## Proteome of the hippocampus in Wistar rats [1-227 of 1816]

Hippocampus was dissected from Wistar rats used as non-epileptic controls alongside GAERS, a rat strain that develops spontaneous absence seizures. Total protein was extracted and analysed by label-free shotgun proteomics.

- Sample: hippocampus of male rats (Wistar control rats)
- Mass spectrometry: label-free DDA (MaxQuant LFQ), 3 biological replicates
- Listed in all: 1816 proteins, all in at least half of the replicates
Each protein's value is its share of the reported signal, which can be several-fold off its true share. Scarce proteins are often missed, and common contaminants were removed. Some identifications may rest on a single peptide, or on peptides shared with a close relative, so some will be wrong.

| Rank | Symbol | Protein | Amount (ppm) |
| --- | --- | --- | --- |
| 1 | Tubb4b | Tubulin beta-4B chain | 55000 |
| 2 | Tuba1a | Tubulin alpha-1A chain | 50000 |
| 3 | Gapdh | Glyceraldehyde-3-phosphate dehydrogenase | 29000 |
| 4 | Actg1 | Actin, cytoplasmic 2 | 26000 |
| 5 | Plp1 | Myelin proteolipid protein | 26000 |
| 6 | Atp1a3 | Sodium/potassium-transporting ATPase subunit alpha-3 | 22000 |
| 7 | Dpysl2 | Dihydropyrimidinase-related protein 2 | 21000 |
| 8 | Ckb | Creatine kinase B-type | 18000 |
| 9 | Atp5f1b | ATP synthase F(1) complex catalytic subunit beta, mitochondrial | 15000 |
| 10 | Mdh2 | Malate dehydrogenase, mitochondrial | 13000 |
| 11 | Hspa8 | Heat shock cognate 71 kDa protein | 13000 |
| 12 | Atp5f1a | ATP synthase F(1) complex subunit alpha, mitochondrial | 13000 |
| 13 | Cltc | Clathrin heavy chain 1 | 12000 |
| 14 | Pkm/Pklr | Pyruvate kinase PKM | 11000 |
| 15 | Cnp | 2',3'-cyclic-nucleotide 3'-phosphodiesterase | 10000 |
| 16 | Aco2 | Aconitate hydratase, mitochondrial | 9400 |
| 17 | Mbp | Myelin basic protein | 8900 |
| 18 | Ywhaz | 14-3-3 protein zeta/delta | 8700 |
| 19 | Got2 | Aspartate aminotransferase, mitochondrial | 8200 |
| 20 | Aldoc | Fructose-bisphosphate aldolase C | 8100 |
| 21 | A0A0G2JSW3 |  | 8000 |
| 22 | Nsf | Vesicle-fusing ATPase | 7700 |
| 23 | Stxbp1 | Syntaxin-binding protein 1 | 7600 |
| 24 | Syn1 | Synapsin-1 | 7500 |
| 25 | Dnm1 | Dynamin-1 | 7500 |
| 26 | Tubb2b | Tubulin beta-2B chain | 6900 |
| 27 | Tpi1 | Triosephosphate isomerase | 6800 |
| 28 | Eno1 | Alpha-enolase | 6800 |
| 29 | Pgk1 | Phosphoglycerate kinase 1 | 6600 |
| 30 | Aldoa | Fructose-bisphosphate aldolase A | 6300 |
| 31 | Sptan1 | Spectrin alpha chain, non-erythrocytic 1 | 6100 |
| 32 | Actc1/Acta1/Acta2/… | Actin, alpha cardiac muscle 1 | 6100 |
| 33 | Eno2 | Gamma-enolase | 5900 |
| 34 | Map2 | Microtubule-associated protein 2 | 5800 |
| 35 | Slc25a4 | ADP/ATP translocase 1 | 5800 |
| 36 | Ywhag | 14-3-3 protein gamma | 5500 |
| 37 | Mdh1 | Malate dehydrogenase, cytoplasmic | 5300 |
| 38 | Gdi1 | Rab GDP dissociation inhibitor alpha | 5200 |
| 39 | Gpi | Glucose-6-phosphate isomerase | 4900 |
| 40 | Ckmt1/Ckmt2 | Creatine kinase U-type, mitochondrial | 4700 |
| 41 | Ldha | L-lactate dehydrogenase A chain | 4600 |
| 42 | Ywhae | 14-3-3 protein epsilon | 4600 |
| 43 | Hsp90ab1 | Heat shock protein HSP 90-beta | 4400 |
| 44 | Syn2 | Synapsin-2 | 4400 |
| 45 | B4F7C2 |  | 4300 |
| 46 | Pebp1 | Phosphatidylethanolamine-binding protein 1 | 4200 |
| 47 | S100b | Protein S100-B | 4100 |
| 48 | Atp6v1a | V-type proton ATPase catalytic subunit A | 4000 |
| 49 | Got1 | Aspartate aminotransferase, cytoplasmic | 4000 |
| 50 | Atp1b1 | Sodium/potassium-transporting ATPase subunit beta-1 | 3900 |
| 51 | Hsp90aa1 | Heat shock protein HSP 90-alpha | 3800 |
| 52 | Hk1 | Hexokinase-1 | 3700 |
| 53 | Ppia | Peptidyl-prolyl cis-trans isomerase A | 3700 |
| 54 | Ywhah | 14-3-3 protein eta | 3700 |
| 55 | Slc1a2 | Excitatory amino acid transporter 2 | 3600 |
| 56 | Calm3/Calm2/Calm1/… | Calmodulin-3 | 3500 |
| 57 | Vdac1 | Non-selective voltage-gated ion channel VDAC1 | 3500 |
| 58 | Eef1a1 | Elongation factor 1-alpha 1 | 3500 |
| 59 | Gnb1 | Guanine nucleotide-binding protein G(I)/G(S)/G(T) subunit beta-1 | 3400 |
| 60 | Sptbn1 | Spectrin beta chain | 3300 |
| 61 | Tubb3 | Tubulin beta-3 chain | 3100 |
| 62 | Tuba1b | Tubulin alpha-1B chain | 3000 |
| 63 | Cfl1 | Cofilin-1 | 2900 |
| 64 | Ldhb | L-lactate dehydrogenase B chain | 2900 |
| 65 | Sncb | Beta-synuclein | 2800 |
| 66 | Gnao1/Gnat3 | Guanine nucleotide-binding protein G(o) subunit alpha | 2800 |
| 67 | Ap2b1 | AP-2 complex subunit beta | 2700 |
| 68 | Vamp2 | Vesicle-associated membrane protein 2 | 2700 |
| 69 | Hspd1 | 60 kDa heat shock protein, mitochondrial | 2600 |
| 70 | Atp1a2/Atp1a4/Atp12a | Sodium/potassium-transporting ATPase subunit alpha-2 | 2600 |
| 71 | Eef1a2 | Elongation factor 1-alpha 2 | 2600 |
| 72 | Uchl1 | Ubiquitin carboxyl-terminal hydrolase isozyme L1 | 2500 |
| 73 | Fkbp1a | Peptidyl-prolyl cis-trans isomerase FKBP1A | 2500 |
| 74 | Sod2 | Superoxide dismutase [Mn], mitochondrial | 2500 |
| 75 | Atp6v1b2 | V-type proton ATPase subunit B, brain isoform | 2500 |
| 76 | Glud1 | Glutamate dehydrogenase 1, mitochondrial | 2400 |
| 77 | Dync1h1 | Cytoplasmic dynein 1 heavy chain 1 | 2400 |
| 78 | Epb41l2 | Erythrocyte membrane protein band 4.1-like 2 | 2300 |
| 79 | Pgam1/Pgam2 | Phosphoglycerate mutase 1 | 2200 |
| 80 | Uqcrc2 | Cytochrome b-c1 complex subunit 2, mitochondrial | 2200 |
| 81 | Crmp1 | Dihydropyrimidinase-related protein 1 | 2200 |
| 82 | Tubb5 | Tubulin beta-5 chain | 2200 |
| 83 | Tuba4a | Tubulin alpha-4A chain | 2200 |
| 84 | Dlat | Dihydrolipoyllysine-residue acetyltransferase component of pyruvate dehydrogenase complex, mitochondrial | 2200 |
| 85 | Rab3a | Ras-related protein Rab-3A | 2100 |
| 86 | Ywhaq | 14-3-3 protein theta | 2100 |
| 87 | Camk2a | Calcium/calmodulin-dependent protein kinase type II subunit alpha | 2100 |
| 88 | Atp2b1 | Plasma membrane calcium-transporting ATPase 1 | 2100 |
| 89 | Slc25a3 | Solute carrier family 25 member 3 | 2100 |
| 90 | Vdac2 | Non-selective voltage-gated ion channel VDAC2 | 2000 |
| 91 | Glul | Glutamine synthetase | 2000 |
| 92 | Cycs | Cytochrome c, somatic | 2000 |
| 93 | Basp1 | Brain acid soluble protein 1 | 1900 |
| 94 | Atp6v0a1 | V-type proton ATPase 116 kDa subunit a 1 | 1900 |
| 95 | Ap2a2 | AP-2 complex subunit alpha-2 | 1900 |
| 96 | Hspa9 | Stress-70 protein, mitochondrial | 1900 |
| 97 | Crym | Ketimine reductase mu-crystallin | 1900 |
| 98 | Ca2 | Carbonic anhydrase 2 | 1900 |
| 99 | Pygb | Glycogen phosphorylase, brain form | 1800 |
| 100 | Cs | Citrate synthase, mitochondrial | 1800 |
| 101 | Map1b | Microtubule-associated protein 1B | 1800 |
| 102 | Ywhab | 14-3-3 protein beta/alpha | 1800 |
| 103 | Cap1 | Adenylyl cyclase-associated protein 1 | 1800 |
| 104 | Syt1 | Synaptotagmin-1 | 1800 |
| 105 | Vcp | Transitional endoplasmic reticulum ATPase | 1800 |
| 106 | Q4QQV0 |  | 1800 |
| 107 | Arf1 | ADP-ribosylation factor 1 | 1800 |
| 108 | Cox4i1 | Cytochrome c oxidase subunit 4 isoform 1, mitochondrial | 1700 |
| 109 | Idh3a | Isocitrate dehydrogenase [NAD] subunit alpha, mitochondrial | 1700 |
| 110 | Wdr1 | WD repeat-containing protein 1 | 1700 |
| 111 | Vdac3 | Non-selective voltage-gated ion channel VDAC3 | 1700 |
| 112 | Napb | Beta-soluble NSF attachment protein | 1700 |
| 113 | Gda | Guanine deaminase | 1700 |
| 114 | Ppp3ca | Protein phosphatase 3 catalytic subunit alpha | 1700 |
| 115 | Sh3gl2 | Endophilin-A1 | 1600 |
| 116 | Mapk1/Mapk4/Mapk6 | Mitogen-activated protein kinase 1 | 1600 |
| 117 | Septin7 | Septin | 1600 |
| 118 | Atp1a1/Atp4a | Sodium/potassium-transporting ATPase subunit alpha-1 | 1600 |
| 119 | Map1a | Microtubule-associated protein 1A | 1600 |
| 120 | Atp5po | ATP synthase peripheral stalk subunit OSCP, mitochondrial | 1500 |
| 121 | Atp6v1e1 | V-type proton ATPase subunit E 1 | 1500 |
| 122 | Rps27a/Uba52/Ubb/… | Ubiquitin-ribosomal protein eS31 fusion protein | 1500 |
| 123 | Alb | Albumin | 1500 |
| 124 | Arpc1a/Arpc1b | Actin-related protein 2/3 complex subunit 1A | 1500 |
| 125 | Idh3g | Isocitrate dehydrogenase [NAD] subunit, mitochondrial | 1400 |
| 126 | Syp | Synaptophysin | 1400 |
| 127 | Septin5 | Septin | 1400 |
| 128 | Pfkp | ATP-dependent 6-phosphofructokinase, platelet type | 1400 |
| 129 | Ppp2r1b | Serine/threonine-protein phosphatase 2A 65 kDa regulatory subunit A beta isoform | 1400 |
| 130 | Qdpr | Dihydropteridine reductase | 1300 |
| 131 | Ap2m1 | AP-2 complex subunit mu | 1300 |
| 132 | Dpysl5 | Dihydropyrimidinase-related protein 5 | 1300 |
| 133 | Abat | 4-aminobutyrate aminotransferase, mitochondrial | 1300 |
| 134 | Ncdn | Neurochondrin | 1300 |
| 135 | Dld | Dihydrolipoyl dehydrogenase, mitochondrial | 1300 |
| 136 | Cox5a | Cytochrome c oxidase subunit 5A, mitochondrial | 1200 |
| 137 | Hspe1 | 10 kDa heat shock protein, mitochondrial | 1200 |
| 138 | Snca | Alpha-synuclein | 1200 |
| 139 | Ndrg2 | Protein NDRG2 | 1200 |
| 140 | Gstm7 | Glutathione S-transferase Mu 7 | 1200 |
| 141 | Prdx2 | Peroxiredoxin-2 | 1200 |
| 142 | Ank2 | Ankyrin 2 | 1200 |
| 143 | Mapt | Microtubule-associated protein tau | 1200 |
| 144 | Atp5pd | ATP synthase peripheral stalk subunit d, mitochondrial | 1200 |
| 145 | Atp2a2/Atp2a1/Atp2a3 | Sarcoplasmic/endoplasmic reticulum calcium ATPase 2 | 1100 |
| 146 | Hbb | Hemoglobin subunit beta-1 | 1100 |
| 147 | Tkt | Transketolase | 1100 |
| 148 | Pdhb | Pyruvate dehydrogenase E1 component subunit beta, mitochondrial | 1100 |
| 149 | Gng2 | Guanine nucleotide-binding protein subunit gamma | 1100 |
| 150 | Sucla2 | Succinate--CoA ligase [ADP-forming] subunit beta, mitochondrial | 1100 |
| 151 | Ncam1 | Neural cell adhesion molecule 1 | 1100 |
| 152 | Tppp | Tubulin polymerization-promoting protein | 1100 |
| 153 | Gstm1 | Glutathione S-transferase Mu 1 | 1100 |
| 154 | Pfkm | ATP-dependent 6-phosphofructokinase | 1100 |
| 155 | Napa | Alpha-soluble NSF attachment protein | 1000 |
| 156 | Gls | Glutaminase kidney isoform, mitochondrial | 1000 |
| 157 | Cplx2 | Complexin-2 | 1000 |
| 158 | Prdx1 | Peroxiredoxin-1 | 1000 |
| 159 | Dpysl3 | Dihydropyrimidinase-related protein 3 | 1000 |
| 160 | Ndufs1 | NADH-ubiquinone oxidoreductase 75 kDa subunit, mitochondrial | 1000 |
| 161 | Tagln3 | Transgelin-3 | 980 |
| 162 | Camk2b | Calcium/calmodulin-dependent protein kinase type II subunit beta | 980 |
| 163 | Bin1/Bin2 | Myc box-dependent-interacting protein 1 | 980 |
| 164 | D3ZSF3 |  | 980 |
| 165 | Rtn1 | Reticulon-1 | 980 |
| 166 | Hpca | Neuron-specific calcium-binding protein hippocalcin | 970 |
| 167 | Mt-co2 | Cytochrome c oxidase subunit 2 | 970 |
| 168 | Nipsnap1 | Nipsnap homolog 1 | 960 |
| 169 | P56571 | ES1 protein homolog, mitochondrial | 960 |
| 170 | Ppp3r1 | Calcineurin subunit B type 1 | 950 |
| 171 | Acot7 | Cytosolic acyl coenzyme A thioester hydrolase | 940 |
| 172 | Cntn1 | Contactin-1 | 940 |
| 173 | Actr2 | Actin-related protein 2 | 930 |
| 174 | Tufm | Elongation factor Tu, mitochondrial | 920 |
| 175 | Snap25/Snap23 | Synaptosomal-associated protein 25 | 920 |
| 176 | Hspa12a | Heat shock 70 kDa protein 12A | 910 |
| 177 | Suclg1 | Succinate--CoA ligase [ADP/GDP-forming] subunit alpha, mitochondrial | 910 |
| 178 | Gstp1 | Glutathione S-transferase P | 900 |
| 179 | Park7 | Parkinson disease protein 7 homolog | 900 |
| 180 | Synj1 | Synaptojanin-1 | 890 |
| 181 | Snap91 | Synaptosome associated protein 91 | 890 |
| 182 | Atp6v0d1 | V-type proton ATPase subunit | 880 |
| 183 | Nme2 | Nucleoside diphosphate kinase B | 880 |
| 184 | Mif | Macrophage migration inhibitory factor | 880 |
| 185 | Nme1 | Nucleoside diphosphate kinase A | 870 |
| 186 | Pdia3 | Protein disulfide-isomerase A3 | 870 |
| 187 | Uqcrc1 | Cytochrome b-c1 complex subunit 1, mitochondrial | 870 |
| 188 | Prdx6 | Peroxiredoxin-6 | 860 |
| 189 | Nckap1 | Nck-associated protein 1 | 860 |
| 190 | Npepps | Aminopeptidase | 850 |
| 191 | Prdx3 | Thioredoxin-dependent peroxide reductase, mitochondrial | 840 |
| 192 | Gnb2 | Guanine nucleotide-binding protein G(I)/G(S)/G(T) subunit beta-2 | 840 |
| 193 | Ap2a1 | AP-2 complex subunit alpha | 830 |
| 194 | P11517 | Hemoglobin subunit beta-2 | 820 |
| 195 | Dnm1l | Dynamin-1-like protein | 810 |
| 196 | Gdi2 | Rab GDP dissociation inhibitor beta | 810 |
| 197 | Hint1 | Adenosine 5'-monophosphoramidase HINT1 | 810 |
| 198 | Ndufv1 | NADH dehydrogenase [ubiquinone] flavoprotein 1, mitochondrial | 800 |
| 199 | Cox6c2/Cox6c1 | Cytochrome c oxidase subunit 6C-2 | 800 |
| 200 | Sirt2 | NAD-dependent protein deacetylase sirtuin-2 | 790 |
| 201 | Cadps | Calcium-dependent secretion activator 1 | 790 |
| 202 | Ogdh | 2-oxoglutarate dehydrogenase complex component E1 | 790 |
| 203 | Pacsin1 | Protein kinase C and casein kinase substrate in neurons protein 1 | 790 |
| 204 | Akr1a1 | Aldo-keto reductase family 1 member A1 | 790 |
| 205 | Uba1 | Ubiquitin-like modifier-activating enzyme 1 | 780 |
| 206 | Calr | Calreticulin | 780 |
| 207 | Stx1b | Syntaxin-1B | 780 |
| 208 | Slc25a5 | ADP/ATP translocase 2 | 780 |
| 209 | Atp6v1g2 | V-type proton ATPase subunit G | 770 |
| 210 | Cnrip1 | CB1 cannabinoid receptor-interacting protein 1 | 770 |
| 211 | Atp5pb | ATP synthase peripheral stalk subunit b, mitochondrial | 770 |
| 212 | Hspa4 | Heat shock 70 kDa protein 4 | 770 |
| 213 | Hbb-b1 | Beta-glo | 760 |
| 214 | Ak1 | Adenylate kinase isoenzyme 1 | 760 |
| 215 | Acat1 | Acetyl-CoA acetyltransferase, mitochondrial | 760 |
| 216 | Stip1 | Stress-induced-phosphoprotein 1 | 750 |
| 217 | Slc1a3/Slc1a6 | Excitatory amino acid transporter 1 | 750 |
| 218 | Actb | Actin, cytoplasmic 1 | 740 |
| 219 | Myh10/Myh11 | Myosin-10 | 740 |
| 220 | Amph | Amphiphysin | 730 |
| 221 | Hspa5 | Endoplasmic reticulum chaperone BiP | 730 |
| 222 | Hsph1 | Heat shock protein 105 kDa | 730 |
| 223 | Psat1 | Phosphoserine aminotransferase | 730 |
| 224 | Atp5f1c | ATP synthase F(1) complex subunit gamma, mitochondrial | 730 |
| 225 | Aldh5a1 | Succinate-semialdehyde dehydrogenase, mitochondrial | 730 |
| 226 | Rab1b | Ras-related protein Rab-1B | 720 |
| 227 | Slc12a5 | Solute carrier family 12 member 5 | 720 |

Cytoskeletal proteins (tubulins, actin, Dpysl2) and energy-metabolism enzymes dominate the top of the list. These include glycolytic enzymes, ATP synthase subunits and creatine kinases. Synaptic proteins such as Syn1, Syn2, Stxbp1 and Dnm1 sit alongside glial markers such as Plp1, Cnp and S100b.